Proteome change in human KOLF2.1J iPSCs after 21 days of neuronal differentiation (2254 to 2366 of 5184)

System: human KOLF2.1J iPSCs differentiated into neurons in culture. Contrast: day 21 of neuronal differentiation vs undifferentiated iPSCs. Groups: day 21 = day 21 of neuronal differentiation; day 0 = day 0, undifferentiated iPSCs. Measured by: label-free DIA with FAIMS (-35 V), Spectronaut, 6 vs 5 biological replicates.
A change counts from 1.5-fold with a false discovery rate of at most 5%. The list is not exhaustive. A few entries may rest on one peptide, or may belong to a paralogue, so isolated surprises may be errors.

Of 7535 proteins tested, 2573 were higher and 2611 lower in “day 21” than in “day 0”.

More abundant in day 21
{"symbol": "ACADS", "accession": "P16219", "protein name": "Short-chain specific acyl-CoA dehydrogenase, mitochondrial", "factor": "4.1x", "replicates agreeing": "6/6"}
{"symbol": "HSDL1", "accession": "Q3SXM5", "protein name": "Inactive hydroxysteroid dehydrogenase-like protein 1", "factor": "4.1x", "replicates agreeing": "6/6"}
{"symbol": "PDCD11", "accession": "Q14690", "protein name": "Protein RRP5 homolog", "factor": "4.1x", "replicates agreeing": "6/6"}
{"symbol": "PCDHGA11/PCDHGA10", "accession": "Q9Y5H2", "protein name": "Protocadherin gamma-A11", "factor": "4.1x", "replicates agreeing": "6/6"}
{"symbol": "VPS11", "accession": "Q9H270", "protein name": "Vacuolar protein sorting-associated protein 11 homolog", "factor": "4.1x", "replicates agreeing": "6/6"}
{"symbol": "AASDHPPT", "accession": "Q9NRN7", "protein name": "L-aminoadipate-semialdehyde dehydrogenase-phosphopantetheinyl transferase", "factor": "4.1x", "replicates agreeing": "6/6"}
{"symbol": "TMEM201", "accession": "Q5SNT2", "protein name": "Transmembrane protein 201", "factor": "4.1x", "replicates agreeing": "6/6"}
{"symbol": "KDM2B", "accession": "Q8NHM5", "protein name": "Lysine-specific demethylase 2B", "factor": "4.1x", "replicates agreeing": "5/6"}
{"symbol": "ARL5A", "accession": "Q9Y689", "protein name": "ADP-ribosylation factor-like protein 5A", "factor": "4.1x", "replicates agreeing": "5/5"}
{"symbol": "PTPN1", "accession": "P18031", "protein name": "Tyrosine-protein phosphatase non-receptor type 1", "factor": "4.1x", "replicates agreeing": "6/6"}
{"symbol": "PRKRA", "accession": "O75569", "protein name": "Interferon-inducible double-stranded RNA-dependent protein kinase activator A", "factor": "4.1x", "replicates agreeing": "6/6"}
{"symbol": "GNB2", "accession": "P62879", "protein name": "Guanine nucleotide-binding protein G(I)/G(S)/G(T) subunit beta-2", "factor": "4.1x", "replicates agreeing": "6/6"}
{"symbol": "SEMA7A", "accession": "O75326", "protein name": "Semaphorin-7A", "factor": "4.1x", "replicates agreeing": "6/6"}
{"symbol": "C8orf82", "accession": "Q6P1X6", "protein name": "UPF0598 protein C8orf82", "factor": "4.1x", "replicates agreeing": "6/6"}
{"symbol": "CEP85", "accession": "Q6P2H3", "protein name": "Centrosomal protein of 85 kDa", "factor": "4.1x", "replicates agreeing": "6/6"}
{"symbol": "FBXW8", "accession": "Q8N3Y1", "protein name": "F-box/WD repeat-containing protein 8", "factor": "4.1x", "replicates agreeing": "6/6"}
{"symbol": "FAAH", "accession": "O00519", "protein name": "Fatty-acid amide hydrolase 1", "factor": "4.1x", "replicates agreeing": "6/6"}
{"symbol": "DLG3", "accession": "Q92796", "protein name": "Disks large homolog 3", "factor": "4x", "replicates agreeing": "6/6"}
{"symbol": "SLC44A5", "accession": "Q8NCS7", "protein name": "Choline transporter-like protein 5", "factor": "4x", "replicates agreeing": "6/6"}
{"symbol": "MLYCD", "accession": "O95822", "protein name": "Malonyl-CoA decarboxylase, mitochondrial", "factor": "4x", "replicates agreeing": "6/6"}
{"symbol": "SH3BP5L", "accession": "Q7L8J4", "protein name": "SH3 domain-binding protein 5-like", "factor": "4x", "replicates agreeing": "6/6"}
{"symbol": "PTPDC1", "accession": "A2A3K4", "protein name": "Protein tyrosine phosphatase domain-containing protein 1", "factor": "4x", "replicates agreeing": "6/6"}
{"symbol": "ACTR1A", "accession": "P61163", "protein name": "Alpha-centractin", "factor": "4x", "replicates agreeing": "6/6"}
{"symbol": "RABIF", "accession": "P47224", "protein name": "Guanine nucleotide exchange factor MSS4", "factor": "4x", "replicates agreeing": "5/5"}
{"symbol": "STXBP5L", "accession": "Q9Y2K9", "protein name": "Syntaxin-binding protein 5-like", "factor": "4x", "replicates agreeing": "6/6"}
{"symbol": "TRAPPC6B", "accession": "Q86SZ2", "protein name": "Trafficking protein particle complex subunit 6B", "factor": "4x", "replicates agreeing": "6/6"}
{"symbol": "VDAC3", "accession": "Q9Y277", "protein name": "Non-selective voltage-gated ion channel VDAC3", "factor": "4x", "replicates agreeing": "6/6"}
{"symbol": "FNDC7", "accession": "Q5VTL7", "protein name": "Fibronectin type III domain-containing protein 7", "factor": "4x", "replicates agreeing": "4/4"}
{"symbol": "ZNF624", "accession": "Q9P2J8", "protein name": "Zinc finger protein 624", "factor": "4x", "replicates agreeing": "6/6"}
{"symbol": "FERRY3", "accession": "Q9NQ89", "protein name": "Ferry endosomal RAB5 effector complex subunit 3", "factor": "4x", "replicates agreeing": "6/6"}
{"symbol": "MET", "accession": "P08581", "protein name": "Hepatocyte growth factor receptor", "factor": "4x", "replicates agreeing": "6/6"}
{"symbol": "LYPLA2", "accession": "O95372", "protein name": "Acyl-protein thioesterase 2", "factor": "4x", "replicates agreeing": "6/6"}
{"symbol": "USP27X", "accession": "A6NNY8", "protein name": "Ubiquitin carboxyl-terminal hydrolase 27", "factor": "4x", "replicates agreeing": "6/6"}
{"symbol": "TMLHE", "accession": "Q9NVH6", "protein name": "Trimethyllysine dioxygenase, mitochondrial", "factor": "4x", "replicates agreeing": "6/6"}
{"symbol": "TUBA4A", "accession": "P68366", "protein name": "Tubulin alpha-4A chain", "factor": "4x", "replicates agreeing": "6/6"}
{"symbol": "IDH3A", "accession": "P50213", "protein name": "Isocitrate dehydrogenase [NAD] subunit alpha, mitochondrial", "factor": "4x", "replicates agreeing": "6/6"}
{"symbol": "DHRS7", "accession": "Q9Y394", "protein name": "Dehydrogenase/reductase SDR family member 7", "factor": "4x", "replicates agreeing": "6/6"}
{"symbol": "RAB35", "accession": "Q15286", "protein name": "Ras-related protein Rab-35", "factor": "4x", "replicates agreeing": "6/6"}
{"symbol": "BAZ2B", "accession": "Q9UIF8", "protein name": "Bromodomain adjacent to zinc finger domain protein 2B", "factor": "4x", "replicates agreeing": "6/6"}
{"symbol": "VPS26B", "accession": "Q4G0F5", "protein name": "Vacuolar protein sorting-associated protein 26B", "factor": "3.9x", "replicates agreeing": "6/6"}
{"symbol": "TRAK2", "accession": "O60296", "protein name": "Trafficking kinesin-binding protein 2", "factor": "3.9x", "replicates agreeing": "6/6"}
{"symbol": "ERC1", "accession": "Q8IUD2", "protein name": "ELKS/Rab6-interacting/CAST family member 1", "factor": "3.9x", "replicates agreeing": "6/6"}
{"symbol": "HRAS", "accession": "P01112", "protein name": "GTPase HRas", "factor": "3.9x", "replicates agreeing": "6/6"}
{"symbol": "DYNC1H1", "accession": "Q14204", "protein name": "Cytoplasmic dynein 1 heavy chain 1", "factor": "3.9x", "replicates agreeing": "6/6"}
{"symbol": "PRKCB", "accession": "P05771", "protein name": "Protein kinase C beta type", "factor": "3.9x", "replicates agreeing": "6/6"}
{"symbol": "DCTN1", "accession": "Q14203", "protein name": "Dynactin subunit 1", "factor": "3.9x", "replicates agreeing": "6/6"}
{"symbol": "CHD3", "accession": "Q12873", "protein name": "Chromodomain-helicase-DNA-binding protein 3", "factor": "3.9x", "replicates agreeing": "6/6"}
{"symbol": "ADD1", "accession": "E7ENY0", "protein name": "Alpha-adducin", "factor": "3.9x", "replicates agreeing": "6/6"}
{"symbol": "SLC30A9", "accession": "Q6PML9", "protein name": "Proton-coupled zinc antiporter SLC30A9, mitochondrial", "factor": "3.9x", "replicates agreeing": "6/6"}
{"symbol": "KPNA5", "accession": "O15131", "protein name": "Importin subunit alpha-6", "factor": "3.9x", "replicates agreeing": "6/6"}
{"symbol": "ZFYVE26", "accession": "Q68DK2", "protein name": "Zinc finger FYVE domain-containing protein 26", "factor": "3.9x", "replicates agreeing": "6/6"}
{"symbol": "MT-ND5", "accession": "P03915", "protein name": "NADH-ubiquinone oxidoreductase chain 5", "factor": "3.9x", "replicates agreeing": "6/6"}
{"symbol": "AAK1", "accession": "Q2M2I8", "protein name": "AP2-associated protein kinase 1", "factor": "3.9x", "replicates agreeing": "6/6"}
{"symbol": "CBFB", "accession": "Q13951", "protein name": "Core-binding factor subunit beta", "factor": "3.9x", "replicates agreeing": "6/6"}
{"symbol": "PPIP5K2", "accession": "O43314", "protein name": "Inositol hexakisphosphate and diphosphoinositol-pentakisphosphate kinase 2", "factor": "3.9x", "replicates agreeing": "6/6"}
{"symbol": "MAPK10", "accession": "A0A286YEN5", "protein name": "Stress-activated protein kinase JNK", "factor": "3.9x", "replicates agreeing": "6/6"}

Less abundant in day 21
{"gene": "RBPJ", "accession": "Q06330", "description": "Recombining binding protein suppressor of hairless", "factor": "3.1x", "replicates agreeing": "6/6"}
{"gene": "SMNDC1", "accession": "O75940", "description": "Survival of motor neuron-related-splicing factor 30", "factor": "3.1x", "replicates agreeing": "6/6"}
{"gene": "CCDC6", "accession": "Q16204", "description": "Coiled-coil domain-containing protein 6", "factor": "3.1x", "replicates agreeing": "6/6"}
{"gene": "ZYX", "accession": "Q15942", "description": "Zyxin", "factor": "3.1x", "replicates agreeing": "6/6"}
{"gene": "MZT2A", "accession": "Q6P582", "description": "Mitotic-spindle organizing protein 2A", "factor": "3.1x", "replicates agreeing": "6/6"}
{"gene": "IMPDH2", "accession": "P12268", "description": "Inosine-5'-monophosphate dehydrogenase 2", "factor": "3.1x", "replicates agreeing": "6/6"}
{"gene": "SPATS2L", "accession": "Q9NUQ6", "description": "SPATS2-like protein", "factor": "3.1x", "replicates agreeing": "6/6"}
{"gene": "HDAC8", "accession": "A0A3B3IRI9", "description": "Histone deacetylase 8", "factor": "3.1x", "replicates agreeing": "6/6"}
{"gene": "KDM3A", "accession": "Q9Y4C1", "description": "Lysine-specific demethylase 3A", "factor": "3.1x", "replicates agreeing": "6/6"}
{"gene": "PPP1R12A", "accession": "O14974", "description": "Protein phosphatase 1 regulatory subunit 12A", "factor": "3.1x", "replicates agreeing": "6/6"}
{"gene": "MED27", "accession": "Q6P2C8", "description": "Mediator of RNA polymerase II transcription subunit 27", "factor": "3.1x", "replicates agreeing": "6/6"}
{"gene": "FN1", "accession": "P02751", "description": "Fibronectin", "factor": "3.1x", "replicates agreeing": "5/5"}
{"gene": "RCE1", "accession": "Q9Y256", "description": "CAAX prenyl protease 2", "factor": "3.1x", "replicates agreeing": "6/6"}
{"gene": "WWC3", "accession": "Q9ULE0", "description": "Protein WWC3", "factor": "3.1x", "replicates agreeing": "2/2"}
{"gene": "CABIN1", "accession": "Q9Y6J0", "description": "Calcineurin-binding protein cabin-1", "factor": "3.1x", "replicates agreeing": "2/2"}
{"gene": "BAG4", "accession": "O95429", "description": "BAG family molecular chaperone regulator 4", "factor": "3.1x", "replicates agreeing": "5/5"}
{"gene": "RCC1", "accession": "P18754", "description": "Regulator of chromosome condensation", "factor": "3.1x", "replicates agreeing": "6/6"}
{"gene": "FANCI", "accession": "Q9NVI1", "description": "Fanconi anemia group I protein", "factor": "3.1x", "replicates agreeing": "6/6"}
{"gene": "TADA3", "accession": "O75528", "description": "Transcriptional adapter 3", "factor": "3.1x", "replicates agreeing": "5/5"}
{"gene": "RPS24", "accession": "P62847", "description": "Small ribosomal subunit protein eS24", "factor": "3.1x", "replicates agreeing": "6/6"}
{"gene": "GIGYF2", "accession": "Q6Y7W6", "description": "GRB10-interacting GYF protein 2", "factor": "3.1x", "replicates agreeing": "6/6"}
{"gene": "NSUN5", "accession": "Q96P11", "description": "28S rRNA (cytosine-C(5))-methyltransferase", "factor": "3.1x", "replicates agreeing": "6/6"}
{"gene": "ADAM17", "accession": "P78536", "description": "Disintegrin and metalloproteinase domain-containing protein 17", "factor": "3.1x", "replicates agreeing": "6/6"}
{"gene": "ZNF691", "accession": "Q5VV52", "description": "Zinc finger protein 691", "factor": "3.1x", "replicates agreeing": "3/3"}
{"gene": "ECI2", "accession": "O75521", "description": "Enoyl-CoA delta isomerase 2", "factor": "3.1x", "replicates agreeing": "6/6"}
{"gene": "TRMT6", "accession": "Q9UJA5", "description": "tRNA (adenine(58)-N(1))-methyltransferase non-catalytic subunit TRM6", "factor": "3.1x", "replicates agreeing": "6/6"}
{"gene": "EEF2", "accession": "P13639", "description": "Elongation factor 2", "factor": "3.1x", "replicates agreeing": "6/6"}
{"gene": "BRD7", "accession": "Q9NPI1", "description": "Bromodomain-containing protein 7", "factor": "3.1x", "replicates agreeing": "6/6"}
{"gene": "ANXA6", "accession": "P08133", "description": "Annexin A6", "factor": "3.1x", "replicates agreeing": "6/6"}
{"gene": "EIF3A", "accession": "Q14152", "description": "Eukaryotic translation initiation factor 3 subunit A", "factor": "3.1x", "replicates agreeing": "6/6"}
{"gene": "DDX52", "accession": "Q9Y2R4", "description": "Probable ATP-dependent RNA helicase DDX52", "factor": "3.1x", "replicates agreeing": "6/6"}
{"gene": "MTHFD1", "accession": "P11586", "description": "C-1-tetrahydrofolate synthase, cytoplasmic", "factor": "3.1x", "replicates agreeing": "6/6"}
{"gene": "MTHFS", "accession": "P49914", "description": "5-formyltetrahydrofolate cyclo-ligase", "factor": "3.1x", "replicates agreeing": "6/6"}
{"gene": "INTS3", "accession": "Q68E01", "description": "Integrator complex subunit 3", "factor": "3.1x", "replicates agreeing": "6/6"}
{"gene": "AP3S2", "accession": "P59780", "description": "AP-3 complex subunit sigma-2", "factor": "3.1x", "replicates agreeing": "4/4"}
{"gene": "ZFY/ZFX", "accession": "P08048", "description": "Zinc finger Y-chromosomal protein", "factor": "3x", "replicates agreeing": "5/5"}
{"gene": "INTS11", "accession": "Q5TA45", "description": "Integrator complex subunit 11", "factor": "3x", "replicates agreeing": "6/6"}
{"gene": "NOC2L", "accession": "Q9Y3T9", "description": "Nucleolar complex protein 2 homolog", "factor": "3x", "replicates agreeing": "6/6"}
{"gene": "PDE3B", "accession": "Q13370", "description": "cGMP-inhibited 3',5'-cyclic phosphodiesterase 3B", "factor": "3x", "replicates agreeing": "3/3"}
{"gene": "USP10", "accession": "Q14694", "description": "Ubiquitin carboxyl-terminal hydrolase 10", "factor": "3x", "replicates agreeing": "6/6"}
{"gene": "PCF11", "accession": "O94913", "description": "Pre-mRNA cleavage complex 2 protein Pcf11", "factor": "3x", "replicates agreeing": "6/6"}
{"gene": "ABCE1", "accession": "P61221", "description": "ATP-binding cassette sub-family E member 1", "factor": "3x", "replicates agreeing": "6/6"}
{"gene": "EIF3I", "accession": "Q13347", "description": "Eukaryotic translation initiation factor 3 subunit I", "factor": "3x", "replicates agreeing": "6/6"}
{"gene": "PRKCZ", "accession": "Q05513", "description": "Protein kinase C zeta type", "factor": "3x", "replicates agreeing": "3/3"}
{"gene": "YTHDF2", "accession": "Q9Y5A9", "description": "YTH domain-containing family protein 2", "factor": "3x", "replicates agreeing": "6/6"}
{"gene": "MMP25", "accession": "Q9NPA2", "description": "Matrix metalloproteinase-25", "factor": "3x", "replicates agreeing": "4/4"}
{"gene": "WDFY2", "accession": "Q96P53", "description": "WD repeat and FYVE domain-containing protein 2", "factor": "3x", "replicates agreeing": "4/4"}
{"gene": "IK", "accession": "Q13123", "description": "Protein Red", "factor": "3x", "replicates agreeing": "6/6"}
{"gene": "MTHFD1L", "accession": "Q6UB35", "description": "Monofunctional C1-tetrahydrofolate synthase, mitochondrial", "factor": "3x", "replicates agreeing": "6/6"}
{"gene": "FKBP5", "accession": "Q13451", "description": "Peptidyl-prolyl cis-trans isomerase FKBP5", "factor": "3x", "replicates agreeing": "6/6"}
{"gene": "BRD8", "accession": "Q9H0E9", "description": "Bromodomain-containing protein 8", "factor": "3x", "replicates agreeing": "6/6"}
{"gene": "NOP9", "accession": "Q86U38", "description": "Nucleolar protein 9", "factor": "3x", "replicates agreeing": "6/6"}
{"gene": "WBP4", "accession": "O75554", "description": "WW domain-binding protein 4", "factor": "3x", "replicates agreeing": "4/4"}
{"gene": "DDX24", "accession": "Q9GZR7", "description": "ATP-dependent RNA helicase DDX24", "factor": "3x", "replicates agreeing": "6/6"}
{"gene": "EHMT1", "accession": "Q9H9B1", "description": "Histone-lysine N-methyltransferase EHMT1", "factor": "3x", "replicates agreeing": "6/6"}
{"gene": "RPL15", "accession": "P61313", "description": "Large ribosomal subunit protein eL15", "factor": "3x", "replicates agreeing": "6/6"}
{"gene": "GPN1", "accession": "Q9HCN4", "description": "GPN-loop GTPase 1", "factor": "3x", "replicates agreeing": "6/6"}